# Aspartic acid (entries 1 to 239 of 956)

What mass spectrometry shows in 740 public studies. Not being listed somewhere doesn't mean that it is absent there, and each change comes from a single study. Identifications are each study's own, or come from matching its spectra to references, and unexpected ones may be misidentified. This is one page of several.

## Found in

blood plasma (Homo sapiens) | 58 studies
liver (Mus musculus) | 39 studies
blood serum (Homo sapiens) | 37 studies
blood serum (Mus musculus) | 33 studies
blood plasma (Mus musculus) | 28 studies
feces (Mus musculus) | 16 studies
heart (Mus musculus) | 16 studies
urine (Homo sapiens) | 13 studies
feces (Homo sapiens) | 13 studies
infected red blood cells (Plasmodium falciparum with Homo sapiens) | 13 studies
cultured cells (Escherichia coli) | 12 studies
skeletal muscle (Mus musculus) | 11 studies
kidney (Mus musculus) | 11 studies
cecal contents (Mus musculus) | 11 studies
brain (Mus musculus) | 10 studies
lung (Mus musculus) | 9 studies
bone marrow-derived macrophages (Mus musculus) | 8 studies
gastrocnemius muscle (Mus musculus) | 8 studies
liver (Rattus norvegicus) | 7 studies
blood plasma (Rattus norvegicus) | 7 studies
cultured cells (Saccharomyces cerevisiae) | 7 studies
liver (Homo sapiens) | 6 studies
MCF-7 cells (Homo sapiens) | 6 studies
K562 cells (Homo sapiens) | 6 studies
hippocampus (Mus musculus) | 6 studies
red blood cells (Homo sapiens) | 5 studies
cerebrospinal fluid (Homo sapiens) | 5 studies
MDA-MB-231 cells (Homo sapiens) | 5 studies
retina (Mus musculus) | 5 studies
HEK293T cells (Homo sapiens) | 4 studies
skeletal muscle (Homo sapiens) | 4 studies
left ventricle (Homo sapiens) | 4 studies
A549 cells (Homo sapiens) | 4 studies
CD8+ T cells (Mus musculus) | 4 studies
quadriceps muscle (Mus musculus) | 4 studies
cerebrospinal fluid (Mus musculus) | 4 studies
spleen (Mus musculus) | 4 studies
blood serum (Rattus norvegicus) | 4 studies
hippocampus (Rattus norvegicus) | 4 studies
heart (Rattus norvegicus) | 4 studies
cultured cells (Synechococcus elongatus) | 4 studies
feces (microbial community with Homo sapiens) | 4 studies
whole body (Drosophila melanogaster) | 3 studies
saliva (Homo sapiens) | 3 studies
U2OS cells (Homo sapiens) | 3 studies
HEK293 cells (Homo sapiens) | 3 studies
cultured cells (Komagataella phaffii) | 3 studies
leaf (Lactuca sativa) | 3 studies
small intestine contents (Mus musculus) | 3 studies
brown adipose tissue (Mus musculus) | 3 studies
urine (Mus musculus) | 3 studies
colon (Mus musculus) | 3 studies
cecum (Mus musculus) | 3 studies
cultured cells (Streptococcus mutans) | 3 studies
leaf (Zea mays) | 3 studies
feces (microbial community with Mus musculus) | 3 studies
shoot (Arabidopsis thaliana) | 2 studies
seedling (Arabidopsis thaliana) | 2 studies
whole plant (Arabidopsis thaliana) | 2 studies
leaf (Arabidopsis thaliana) | 2 studies
root (Arabidopsis thaliana) | 2 studies
uterine fluid (Bos taurus) | 2 studies
skeletal muscle (Bos taurus) | 2 studies
L1 larva (Caenorhabditis elegans) | 2 studies
blood serum (Canis lupus familiaris) | 2 studies
duodenum (Canis lupus familiaris) | 2 studies
ileum (Canis lupus familiaris) | 2 studies
larva (Danio rerio) | 2 studies
liver (Danio rerio) | 2 studies
head (Drosophila melanogaster) | 2 studies
cultured cells (Fusobacterium nucleatum) | 2 studies
breast cancer cell lines (Homo sapiens) | 2 studies
kidney cancer cell lines (Homo sapiens) | 2 studies
liver cancer cell lines (Homo sapiens) | 2 studies
prostate cancer cell lines (Homo sapiens) | 2 studies
stool (Homo sapiens) | 2 studies
pancreas (Homo sapiens) | 2 studies
MDA-MB-468 cells (Homo sapiens) | 2 studies
glioma cells (Homo sapiens) | 2 studies
AML cell lines (Homo sapiens) | 2 studies
fibroblasts (Homo sapiens) | 2 studies
pluripotent stem cells (Homo sapiens) | 2 studies
induced neurons (Homo sapiens) | 2 studies
breast milk (Homo sapiens) | 2 studies
786-O cells (Homo sapiens) | 2 studies
PC-3 cells (Homo sapiens) | 2 studies
multiple myeloma cells (Homo sapiens) | 2 studies
platelets (Homo sapiens) | 2 studies
HT-1080 cells (Homo sapiens) | 2 studies
xenograft tumor (Homo sapiens with Mus musculus) | 2 studies
right ventricle (Homo sapiens) | 2 studies
cerebellum (Homo sapiens) | 2 studies
SEM cells (Homo sapiens) | 2 studies
embryo (Hordeum vulgare) | 2 studies
cecal contents (Mesocricetus auratus) | 2 studies
tumor interstitial fluid (Mus musculus) | 2 studies
placenta (Mus musculus) | 2 studies
bone marrow (Mus musculus) | 2 studies
peritoneal macrophages (Mus musculus) | 2 studies
RAW264.7 cells (Mus musculus) | 2 studies
hypothalamus (Mus musculus) | 2 studies
soleus muscle (Mus musculus) | 2 studies
cecal contents (Mus musculus with Clostridium sporogenes) | 2 studies
feces (Mus musculus with Clostridium sporogenes) | 2 studies
heart ventricle (Mus musculus) | 2 studies
CD4+ T cells (Mus musculus) | 2 studies
red blood cells (Mus musculus) | 2 studies
cerebral cortex (Mus musculus) | 2 studies
spleen B cells (Mus musculus) | 2 studies
microglia (Mus musculus) | 2 studies
cortex (Mus musculus) | 2 studies
colon contents (Mus musculus) | 2 studies
frontal cortex (Mus musculus) | 2 studies
leaf (Oryza sativa) | 2 studies
hypothalamus (Rattus norvegicus) | 2 studies
brain (Rattus norvegicus) | 2 studies
right ventricle (Rattus norvegicus) | 2 studies
lung (Rattus norvegicus) | 2 studies
cultured cells (Staphylococcus aureus) | 2 studies
kernel (Zea mays) | 2 studies
sea ice (microbial community) | 2 studies
seawater (microbial community) | 2 studies
cultured cells (Acinetobacter johnsonii) | 1 study
cultured cells (Acinetobacter radioresistens) | 1 study
eggs (Aedes albopictus) | 1 study
edible part (Allium cepa) | 1 study
several tissues (Allium macrostemon) | 1 study
edible part (Allium sativum) | 1 study
cultured cells (Alternaria sp.) | 1 study
plant tissue (Amorpha fruticosa) | 1 study
whole animal (Aphaenogaster picea) | 1 study
gut (Apis mellifera) | 1 study
brain (Apis mellifera) | 1 study
seedling shoots (Arabidopsis thaliana) | 1 study
inflorescence (Arabidopsis thaliana) | 1 study
mixed tissues (Ardisia japonica) | 1 study
cultured cells (Auxenochlorella protothecoides) | 1 study
merozoites (Babesia divergens) | 1 study
cultured cells (Bacillus subtilis) | 1 study
cultured cells (Bacteroides fragilis) | 1 study
cultured cells (Bacteroides thetaiotaomicron) | 1 study
cultured cells (Beauveria bassiana) | 1 study
edible part (Beta vulgaris) | 1 study
plant tissue (Bombax ceiba) | 1 study
blood serum (Bos indicus) | 1 study
blood serum (Bos taurus) | 1 study
blood plasma (Bos taurus) | 1 study
hypocotyl explant (Brassica napus) | 1 study
root (Brassica napus with Plasmodiophora brassicae) | 1 study
seedling (Brassica napus with Plasmodiophora brassicae) | 1 study
cultured cells (Breviolum minutum) | 1 study
whole animal (Caenorhabditis elegans) | 1 study
several tissues (Callistemon rigidus) | 1 study
dark tea (Camellia sinensis) | 1 study
fermented tea (Camellia sinensis with Eurotium cristatum) | 1 study
cultured cells (Candida albicans) | 1 study
biceps femoris muscle (Canis lupus familiaris) | 1 study
long digital extensor muscle (Canis lupus familiaris) | 1 study
MDCK cells (Canis lupus familiaris) | 1 study
blood plasma (Capra hircus) | 1 study
milk (Capra hircus) | 1 study
edible part (Capsicum annuum) | 1 study
mixed tissues (Carica papaya) | 1 study
protonema (Ceratodon purpureus) | 1 study
cultured cells (Chlamydomonas reinhardtii) | 1 study
plant tissue (Clematis chinensis) | 1 study
plant tissue (Coffea arabica) | 1 study
plant tissue (Coptis chinensis) | 1 study
several tissues (Coriandrum sativum) | 1 study
mother bulb (Corydalis yanhusuo) | 1 study
son bulb (Corydalis yanhusuo) | 1 study
CHO cells (Cricetulus griseus) | 1 study
root (Cynodon transvaalensis with Belonolaimus longicaudatus) | 1 study
whole larva (Danio rerio) | 1 study
embryo (Danio rerio) | 1 study
brain (Danio rerio) | 1 study
eye (Danio rerio) | 1 study
fin (Danio rerio) | 1 study
heart (Danio rerio) | 1 study
intestine (Danio rerio) | 1 study
muscle (Danio rerio) | 1 study
blood serum (Danio rerio) | 1 study
edible part (Daucus carota) | 1 study
larva (Drosophila melanogaster) | 1 study
whole body (Drosophila pseudoobscura) | 1 study
whole body (Drosophila sechellia) | 1 study
whole body (Drosophila simulans) | 1 study
larva (Duponchelia fovealis) | 1 study
larva (Duponchelia fovealis with Beauveria bassiana) | 1 study
cultured cells (Eggerthella lenta) | 1 study
plant tissue (Erythrina variegata) | 1 study
edible part (Fragaria x ananassa) | 1 study
fruit (Fragaria x ananassa) | 1 study
cultured cells (Fragilariopsis cylindrus) | 1 study
edible part (Glycine max) | 1 study
cultured cells (Haemophilus influenzae) | 1 study
latex (Hevea brasiliensis) | 1 study
autonomic ganglia cancer cell lines (Homo sapiens) | 1 study
biliary tract cancer cell lines (Homo sapiens) | 1 study
bone cancer cell lines (Homo sapiens) | 1 study
central nervous system cancer cell lines (Homo sapiens) | 1 study
endometrium cancer cell lines (Homo sapiens) | 1 study
haematopoietic and lymphoid cancer cell lines (Homo sapiens) | 1 study
large intestine cancer cell lines (Homo sapiens) | 1 study
lung cancer cell lines (Homo sapiens) | 1 study
esophagus cancer cell lines (Homo sapiens) | 1 study
ovary cancer cell lines (Homo sapiens) | 1 study
pancreas cancer cell lines (Homo sapiens) | 1 study
pleura cancer cell lines (Homo sapiens) | 1 study
salivary gland cancer cell lines (Homo sapiens) | 1 study
skin cancer cell lines (Homo sapiens) | 1 study
soft tissue cancer cell lines (Homo sapiens) | 1 study
stomach cancer cell lines (Homo sapiens) | 1 study
thyroid cancer cells (Homo sapiens) | 1 study
upper aerodigestive tract cancer cell lines (Homo sapiens) | 1 study
urinary tract cancer cells (Homo sapiens) | 1 study
infant stool (Homo sapiens) | 1 study
PLC cells (Homo sapiens) | 1 study
peripheral blood myeloid cells (Homo sapiens) | 1 study
tumor-infiltrating myeloid cells (Homo sapiens) | 1 study
blood (Homo sapiens) | 1 study
colon (Homo sapiens) | 1 study
SNU-668 cells (Homo sapiens) | 1 study
breast (Homo sapiens) | 1 study
scalp (Homo sapiens) | 1 study
small airway epithelial cells (Homo sapiens with Human metapneumovirus) | 1 study
armpit skin surface (Homo sapiens) | 1 study
HL-60 cells (Homo sapiens) | 1 study
keratinocytes (Homo sapiens) | 1 study
melanoma cells (Homo sapiens) | 1 study
vitreous humor (Homo sapiens) | 1 study
sputum (Homo sapiens) | 1 study
BeWo cells (Homo sapiens) | 1 study
prostate (Homo sapiens) | 1 study
bone marrow plasma (Homo sapiens) | 1 study
lung fibroblasts (Homo sapiens) | 1 study
muscle (Homo sapiens) | 1 study
HT-29 cells (Homo sapiens) | 1 study
DIPG cells (Homo sapiens) | 1 study